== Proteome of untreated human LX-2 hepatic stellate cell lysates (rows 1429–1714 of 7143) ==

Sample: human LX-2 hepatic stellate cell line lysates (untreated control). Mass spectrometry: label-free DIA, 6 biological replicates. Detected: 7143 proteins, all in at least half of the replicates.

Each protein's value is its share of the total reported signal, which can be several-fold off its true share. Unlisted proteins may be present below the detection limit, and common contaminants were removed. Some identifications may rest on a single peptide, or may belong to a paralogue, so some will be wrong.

  Chromobox protein homolog 1 (CBX1)	0.011%
  Clathrin interactor 1 (CLINT1)	0.011%
  DnaJ homolog subfamily C member 7 (DNAJC7)	0.011%
  Very-long-chain (3R)-3-hydroxyacyl-CoA dehydratase 2 (HACD2)	0.011%
  1-phosphatidylinositol 4,5-bisphosphate phosphodiesterase beta-3 (PLCB3)	0.011%
  Cell division cycle 5-like protein (CDC5L)	0.011%
  Importin subunit alpha-5 (KPNA1)	0.011%
  Glutaredoxin-3 (GLRX3)	0.011%
  Helicase-like transcription factor (HLTF)	0.011%
  Acidic leucine-rich nuclear phosphoprotein 32 family member E (ANP32E)	0.011%
  Gamma-adducin (ADD3)	0.011%
  Serine/threonine-protein phosphatase 6 catalytic subunit (PPP6C)	0.011%
  Leucine-rich repeat flightless-interacting protein 1 (LRRFIP1)	0.011%
  Serine/threonine-protein kinase Nek7 (NEK7)	0.011%
  RNA-binding protein 14 (RBM14)	0.011%
  Ribonuclease H2 subunit A (RNASEH2A)	0.011%
  Glyoxylate reductase/hydroxypyruvate reductase (GRHPR)	0.011%
  Myeloid-derived growth factor (MYDGF)	0.011%
  Transmembrane emp24 domain-containing protein 7 (TMED7)	0.011%
  Eukaryotic translation initiation factor 3 subunit M (EIF3M)	0.011%
  Integrator complex subunit 3 (INTS3)	0.011%
  Succinate--CoA ligase [GDP-forming] subunit beta, mitochondrial (SUCLG2)	0.011%
  Rho guanine nucleotide exchange factor 7 (ARHGEF7)	0.011%
  Vesicle-associated membrane protein 3 (VAMP3)	0.011%
  Transmembrane emp24 domain-containing protein 10 (TMED10)	0.011%
  Integrin alpha-2 (ITGA2)	0.011%
  c-Myc-binding protein (MYCBP)	0.011%
  SH2 domain-containing protein 4A (SH2D4A)	0.011%
  Contactin-associated protein 1 (CNTNAP1)	0.011%
  UV excision repair protein RAD23 homolog A (RAD23A)	0.011%
  Selenocysteine-specific elongation factor (EEFSEC)	0.011%
  Ubiquitin thioesterase otulin (OTULIN)	0.011%
  Serine/arginine-rich splicing factor 9 (SRSF9)	0.011%
  Microtubule-associated protein 1 light chain 3 alpha (MAP1LC3A)	0.011%
  CUGBP Elav-like family member 1 (CELF1)	0.011%
  RNA-binding protein 4B (RBM4B)	0.011%, found in 5 of 6
  Synaptosomal-associated protein 29 (SNAP29)	0.011%
  Ras-related protein Rab-12 (RAB12)	0.011%
  Coatomer subunit epsilon (COPE)	0.011%
  Exportin-7 (XPO7)	0.011%
  Translocation protein SEC63 homolog (SEC63)	0.011%
  Nck-associated protein 1 (NCKAP1)	0.011%
  Angio-associated migratory cell protein (AAMP)	0.011%
  2-amino-3-ketobutyrate coenzyme A ligase, mitochondrial (GCAT)	0.011%
  CAP-Gly domain-containing linker protein 2 (CLIP2)	0.011%
  Probable ATP-dependent RNA helicase DDX27 (DDX27)	0.011%
  Leucine--tRNA ligase, cytoplasmic (LARS1)	0.011%
  Tensin-3 (TNS3)	0.011%
  Protein O-glucosyltransferase 3 (POGLUT3)	0.011%
  3-keto-steroid reductase/17-beta-hydroxysteroid dehydrogenase 7 (HSD17B7)	0.011%
  UDP-N-acetylglucosamine--peptide N-acetylglucosaminyltransferase 110 kDa subunit (OGT)	0.011%
  Isocitrate dehydrogenase [NAD] subunit alpha, mitochondrial (IDH3A)	0.011%
  Tubulin beta-1 chain (TUBB1)	0.011%
  Proteasome adapter and scaffold protein ECM29 (ECPAS)	0.011%
  Synaptojanin-2 (SYNJ2)	0.011%
  Histone acetyltransferase type B catalytic subunit (HAT1)	0.011%
  Negative elongation factor C/D (NELFCD)	0.011%
  Nuclear cap-binding protein subunit 1 (NCBP1)	0.011%
  Synaptic vesicle membrane protein VAT-1 homolog-like (VAT1L)	0.011%
  WD repeat-containing protein 70 (WDR70)	0.011%
  Complex I assembly factor ACAD9, mitochondrial (ACAD9)	0.011%
  Insulin-like growth factor 2 mRNA-binding protein 2 (IGF2BP2)	0.011%
  Adenine phosphoribosyltransferase (APRT)	0.011%
  Mitochondrial inner membrane m-AAA protease component AFG3L2 (AFG3L2)	0.011%
  Cysteine and glycine-rich protein 2 (CSRP2)	0.011%
  Constitutive coactivator of PPAR-gamma-like protein 1 (FAM120A)	0.011%
  ADP-ribose glycohydrolase MACROD1 (MACROD1)	0.011%
  Eukaryotic translation initiation factor 4 gamma 2 (EIF4G2)	0.011%
  ARF GTPase-activating protein GIT1 (GIT1)	0.011%
  ATP-dependent RNA helicase DDX39A (DDX39A)	0.011%
  Vasodilator-stimulated phosphoprotein (VASP)	0.011%
  Probable cytosolic iron-sulfur protein assembly protein CIAO1 (CIAO1)	0.011%
  Protein kinase C alpha type (PRKCA)	0.011%
  Hepatoma-derived growth factor-related protein 2 (HDGFL2)	0.011%
  Casein kinase II subunit alpha' (CSNK2A2)	0.011%
  N-alpha-acetyltransferase 50 (NAA50)	0.011%
  Arf-GAP with coiled-coil, ANK repeat and PH domain-containing protein 1 (ACAP1)	0.011%
  Migration and invasion enhancer 1 (MIEN1)	0.011%
  Serine/threonine-protein phosphatase PGAM5, mitochondrial (PGAM5)	0.011%
  Cytochrome b-c1 complex subunit 7 (UQCRB)	0.011%
  Eukaryotic translation initiation factor 2A (EIF2A)	0.011%
  Pre-mRNA-splicing factor ATP-dependent RNA helicase DHX16 (DHX16)	0.011%
  Dehydrogenase/reductase SDR family member 7 (DHRS7)	0.011%
  Optineurin (OPTN)	0.011%
  AH receptor-interacting protein (AIP)	0.011%
  Epidermal growth factor receptor (EGFR)	0.01%
  DnaJ homolog subfamily C member 9 (DNAJC9)	0.01%
  Ubiquitin-like protein 5 (UBL5)	0.01%
  Vacuolar protein sorting-associated protein 4B (VPS4B)	0.01%
  DNA (cytosine-5)-methyltransferase 1 (DNMT1)	0.01%
  Elongator complex protein 1 (ELP1)	0.01%
  CD2 antigen cytoplasmic tail-binding protein 2 (CD2BP2)	0.01%
  Sodium/potassium-transporting ATPase subunit beta-1 (ATP1B1)	0.01%
  Regulator of chromosome condensation (RCC1)	0.01%
  Phospholipid scramblase 3 (PLSCR3)	0.01%
  Prolyl endopeptidase (PREP)	0.01%
  Signal recognition particle subunit SRP72 (SRP72)	0.01%
  Serine/threonine-protein kinase PAK 1 (PAK1)	0.01%
  Far upstream element-binding protein 3 (FUBP3)	0.01%
  COP9 signalosome complex subunit 6 (COPS6)	0.01%
  Epidermal growth factor receptor kinase substrate 8 (EPS8)	0.01%
  Radixin (RDX)	0.01%
  Phosphoribosyl pyrophosphate synthase-associated protein 1 (PRPSAP1)	0.01%
  NADH dehydrogenase [ubiquinone] 1 beta subcomplex subunit 11, mitochondrial (NDUFB11)	0.01%
  Erbin (ERBIN)	0.01%
  Lon protease homolog, mitochondrial (LONP1)	0.01%
  Signal peptidase complex subunit 1 (SPCS1)	0.01%
  Pyridoxal kinase (PDXK)	0.01%
  Prefoldin subunit 3 (VBP1)	0.01%
  Rab3 GTPase-activating protein catalytic subunit (RAB3GAP1)	0.01%
  Splicing factor 3B subunit 6 (SF3B6)	0.01%
  Density-regulated protein (DENR)	0.01%
  ATP-binding cassette sub-family E member 1 (ABCE1)	0.01%
  RNA-binding motif protein, X chromosome (RBMX)	0.01%
  Lysosomal acid glucosylceramidase (GBA1)	0.01%
  ATP-dependent RNA helicase DDX19A (DDX19A)	0.01%
  AP-1 complex subunit gamma-1 (AP1G1)	0.01%
  Mitochondrial import receptor subunit TOM5 homolog (TOMM5)	0.01%
  Vesicle-associated membrane protein-associated protein B/C (VAPB)	0.01%
  Eukaryotic translation initiation factor 3 subunit K (EIF3K)	0.01%
  Kinesin-like protein KIF3B (KIF3B)	0.01%
  Putative hydrolase DDAH2 (DDAH2)	0.01%
  Cytochrome P450 20A1 (CYP20A1)	0.01%
  Zinc finger protein-like 1 (ZFPL1)	0.01%
  Rho-related GTP-binding protein RhoG (RHOG)	0.01%
  MAP7 domain-containing protein 1 (MAP7D1)	0.01%
  Glycine--tRNA ligase (GARS1)	0.01%
  C-terminal-binding protein 2 (CTBP2)	0.01%
  ATPase family AAA domain-containing protein 3A (ATAD3A)	0.01%
  Sepiapterin reductase (SPR)	0.01%
  Carnitine O-palmitoyltransferase 1, liver isoform (CPT1A)	0.01%
  Phostensin (PPP1R18)	0.01%
  Lymphokine-activated killer T-cell-originated protein kinase (PBK)	0.01%
  DNA fragmentation factor subunit alpha (DFFA)	0.01%
  Kinesin light chain 2 (KLC2)	0.01%
  Cytochrome b-c1 complex subunit Rieske, mitochondrial (UQCRFS1)	0.01%
  Replication protein A 14 kDa subunit (RPA3)	0.01%
  Low-density lipoprotein receptor (LDLR)	0.01%
  2-oxoisovalerate dehydrogenase subunit alpha, mitochondrial (BCKDHA)	0.01%
  Tropomyosin beta chain (TPM2)	0.01%
  Acetyl-coenzyme A synthetase, cytoplasmic (ACSS2)	0.01%
  Thioredoxin-related transmembrane protein 4 (TMX4)	0.01%
  ADP-ribosylation factor-like protein 1 (ARL1)	0.01%
  Ras GTPase-activating-like protein IQGAP3 (IQGAP3)	0.01%
  Copper chaperone for superoxide dismutase (CCS)	0.01%
  Glutathione reductase, mitochondrial (GSR)	0.01%
  Alpha-aminoadipic semialdehyde synthase, mitochondrial (AASS)	0.01%
  Prolyl 4-hydroxylase subunit alpha-1 (P4HA1)	0.01%
  Actin filament-associated protein 1 (AFAP1)	0.01%
  Mitochondrial-processing peptidase subunit beta (PMPCB)	0.01%
  NADH dehydrogenase [ubiquinone] iron-sulfur protein 2, mitochondrial (NDUFS2)	0.01%
  GrpE protein homolog 1, mitochondrial (GRPEL1)	0.01%
  Phosphatidylinositol 4-kinase type 2-alpha (PI4K2A)	0.01%
  Filamin A-interacting protein 1-like (FILIP1L)	0.01%
  Vacuolar ATPase assembly integral membrane protein VMA21 (VMA21)	0.01%
  Dual specificity protein phosphatase 3 (DUSP3)	0.01%
  Histone deacetylase 1 (HDAC1)	0.01%
  Tetratricopeptide repeat protein 1 (TTC1)	0.01%
  FUN14 domain-containing protein 2 (FUNDC2)	0.01%
  Dual specificity mitogen-activated protein kinase kinase 3 (MAP2K3)	0.01%
  Glutamate--cysteine ligase regulatory subunit (GCLM)	0.01%
  Lysosomal Pro-X carboxypeptidase (PRCP)	0.01%
  Transcriptional activator protein Pur-alpha (PURA)	0.01%
  Sec1 family domain-containing protein 1 (SCFD1)	0.01%
  Signal recognition particle receptor subunit beta (SRPRB)	0.0099%
  Protein transport protein Sec24C (SEC24C)	0.0099%
  Phenylalanine--tRNA ligase beta subunit (FARSB)	0.0099%
  ADP-ribosylhydrolase ARH3 (ADPRS)	0.0099%
  Protein kish-A (TMEM167A)	0.0099%
  AP-3 complex subunit sigma-1 (AP3S1)	0.0099%
  Antigen peptide transporter 2 (TAP2)	0.0099%
  Peptidyl-prolyl cis-trans isomerase H (PPIH)	0.0099%
  SPATS2-like protein (SPATS2L)	0.0099%
  Actin-related protein 10 (ACTR10)	0.0099%
  Cyclin-dependent kinase 2 (CDK2)	0.0099%
  Ras-related protein R-Ras2 (RRAS2)	0.0099%
  Very long chain fatty acid elongase 5 (ELOVL5)	0.0099%
  Nucleoside diphosphate kinase homolog 7 (NME7)	0.0099%
  Oxygen-dependent coproporphyrinogen-III oxidase, mitochondrial (CPOX)	0.0099%
  Bifunctional polynucleotide phosphatase/kinase (PNKP)	0.0099%
  Extended synaptotagmin-2 (ESYT2)	0.0098%
  Beta-arrestin-1 (ARRB1)	0.0098%
  Translocator protein (TSPO)	0.0098%
  Splicing factor 3A subunit 3 (SF3A3)	0.0098%
  Methylsterol monooxygenase 1 (MSMO1)	0.0098%
  Protein canopy homolog 3 (CNPY3)	0.0098%
  Protein canopy homolog 2 (CNPY2)	0.0098%
  Nucleolar protein 9 (NOP9)	0.0098%
  Serine/threonine-protein phosphatase 6 regulatory subunit 3 (PPP6R3)	0.0098%
  Isocitrate dehydrogenase [NADP], mitochondrial (IDH2)	0.0097%
  Eukaryotic translation initiation factor 4E type 2 (EIF4E2)	0.0097%
  Secretory carrier-associated membrane protein 1 (SCAMP1)	0.0097%
  Formin-like protein 1 (FMNL1)	0.0097%
  Serine/threonine-protein kinase TBK1 (TBK1)	0.0097%
  Charged multivesicular body protein 2b (CHMP2B)	0.0097%
  Syntaxin-12 (STX12)	0.0097%
  Endophilin-B2 (SH3GLB2)	0.0097%
  Charged multivesicular body protein 3 (CHMP3)	0.0097%
  Hepatocyte growth factor-regulated tyrosine kinase substrate (HGS)	0.0097%
  Erlin-1 (ERLIN1)	0.0097%
  E3 ubiquitin/ISG15 ligase TRIM25 (TRIM25)	0.0097%
  Rho guanine nucleotide exchange factor 2 (ARHGEF2)	0.0096%
  Protein LSM12 (LSM12)	0.0096%
  Glycylpeptide N-tetradecanoyltransferase 1 (NMT1)	0.0096%
  N-alpha-acetyltransferase 10 (NAA10)	0.0096%
  Peptidyl-prolyl cis-trans isomerase FKBP5 (FKBP5)	0.0096%
  DNA polymerase epsilon subunit 4 (POLE4)	0.0096%
  Endothelin-converting enzyme 1 (ECE1)	0.0096%
  Spliceosome associated factor 3, U4/U6 recycling protein (SART3)	0.0096%
  Glypican-1 (GPC1)	0.0096%
  Ubiquitin carboxyl-terminal hydrolase 28 (USP28)	0.0096%
  RNA polymerase-associated protein RTF1 homolog (RTF1)	0.0096%
  Phospholipase A-2-activating protein (PLAA)	0.0096%
  Serine/threonine-protein kinase N2 (PKN2)	0.0096%
  Melanoma-associated antigen D2 (MAGED2)	0.0095%
  Heme oxygenase 2 (HMOX2)	0.0095%
  E3 ubiquitin-protein ligase RNF25 (RNF25)	0.0095%
  SLAIN motif-containing protein 2 (SLAIN2)	0.0095%
  Glucosamine 6-phosphate N-acetyltransferase (GNPNAT1)	0.0095%
  THUMP domain-containing protein 1 (THUMPD1)	0.0095%
  Procollagen-lysine,2-oxoglutarate 5-dioxygenase 2 (PLOD2)	0.0095%
  Peptidyl-prolyl cis-trans isomerase E (PPIE)	0.0095%
  Double-stranded RNA-specific adenosine deaminase (ADAR)	0.0095%
  Ribosomal protein S6 kinase alpha-3 (RPS6KA3)	0.0095%
  Alpha-endosulfine (ENSA)	0.0095%
  Golgi-specific brefeldin A-resistance guanine nucleotide exchange factor 1 (GBF1)	0.0095%
  La-related protein 1 (LARP1)	0.0095%
  Electron transfer flavoprotein subunit alpha, mitochondrial (ETFA)	0.0095%
  TRIO and F-actin-binding protein (TRIOBP)	0.0094%
  COP9 signalosome complex subunit 2 (COPS2)	0.0094%
  Annexin A3 (ANXA3)	0.0094%
  Phosphopantothenate--cysteine ligase (PPCS)	0.0094%
  Zinc finger CCCH-type antiviral protein 1 (ZC3HAV1)	0.0094%
  Mitochondrial import receptor subunit TOM70 (TOMM70)	0.0094%
  Large ribosomal subunit protein uL16m (MRPL16)	0.0094%
  Transmembrane 9 superfamily member 4 (TM9SF4)	0.0094%
  Activity-dependent neuroprotector homeobox protein (ADNP)	0.0094%
  Transmembrane protein 263 (TMEM263)	0.0094%
  Mannosyl-oligosaccharide glucosidase (MOGS)	0.0094%
  Unconventional myosin-Ib (MYO1B)	0.0094%
  Signal recognition particle subunit SRP54 (SRP54)	0.0094%
  Carboxymethylenebutenolidase homolog (CMBL)	0.0094%
  Ras-related protein Rab-34 (RAB34)	0.0093%
  V-type proton ATPase subunit E 1 (ATP6V1E1)	0.0093%
  Serine/threonine-protein phosphatase 2A 55 kDa regulatory subunit B alpha isoform (PPP2R2A)	0.0093%
  RAB7A-interacting MON1-CCZ1 complex subunit 1 (RIMOC1)	0.0093%
  Cytochrome c oxidase subunit 6C (COX6C)	0.0093%
  Protein YIPF3 (YIPF3)	0.0093%
  Conserved oligomeric Golgi complex subunit 5 (COG5)	0.0093%
  Deaminated glutathione amidase (NIT1)	0.0093%
  Adaptin ear-binding coat-associated protein 2 (NECAP2)	0.0093%
  Tyrosine-protein kinase Fer (FER)	0.0092%
  Sorting nexin-30 (SNX30)	0.0092%
  Isocitrate dehydrogenase [NAD] subunit beta, mitochondrial (IDH3B)	0.0092%
  Dolichyl-diphosphooligosaccharide--protein glycosyltransferase subunit TMEM258 (TMEM258)	0.0092%
  Proteasome activator complex subunit 4 (PSME4)	0.0092%
  PAT complex subunit CCDC47 (CCDC47)	0.0092%
  Cytochrome c oxidase subunit 7C, mitochondrial (COX7C)	0.0092%
  Switch-associated protein 70 (SWAP70)	0.0092%
  ADP-ribosylation factor GTPase-activating protein 1 (ARFGAP1)	0.0092%
  Mitochondrial import receptor subunit TOM20 homolog (TOMM20)	0.0092%
  Putative E3 ubiquitin-protein ligase UBR7 (UBR7)	0.0092%
  U2 small nuclear ribonucleoprotein A' (SNRPA1)	0.0092%
  Serine/threonine-protein phosphatase 2A 56 kDa regulatory subunit delta isoform (PPP2R5D)	0.0092%
  Translocon-associated protein subunit gamma (SSR3)	0.0092%
  Synaptosomal-associated protein 23 (SNAP23)	0.0092%
  Anaphase-promoting complex subunit 7 (ANAPC7)	0.0092%
  Tubulin beta-4A chain (TUBB4A)	0.0092%
  Delta-aminolevulinic acid dehydratase (ALAD)	0.0092%
  Ubiquitin-like-conjugating enzyme ATG3 (ATG3)	0.0092%
  Prefoldin subunit 6 (PFDN6)	0.0092%
  N-acetylglucosamine-1-phosphodiester alpha-N-acetylglucosaminidase (NAGPA)	0.0091%
  Protein phosphatase 1 regulatory subunit 14B (PPP1R14B)	0.0091%
  Transformer-2 protein homolog beta (TRA2B)	0.0091%
  Dolichyldiphosphatase 1 (DOLPP1)	0.0091%
  Small ribosomal subunit protein mS40 (MRPS18B)	0.0091%
  Microtubule-associated protein RP/EB family member 2 (MAPRE2)	0.0091%
  Pleckstrin homology-like domain family B member 2 (PHLDB2)	0.0091%
  E3 ubiquitin-protein ligase CHIP (STUB1)	0.0091%
  DnaJ homolog subfamily C member 13 (DNAJC13)	0.0091%
  Rab GTPase-activating protein 1 (RABGAP1)	0.0091%
  Myc box-dependent-interacting protein 1 (BIN1)	0.0091%
  Sorting nexin-5 (SNX5)	0.0091%
  U6 snRNA-associated Sm-like protein LSm8 (LSM8)	0.0091%
  Glycogenin-1 (GYG1)	0.0091%
  Condensin-2 complex subunit G2 (NCAPG2)	0.009%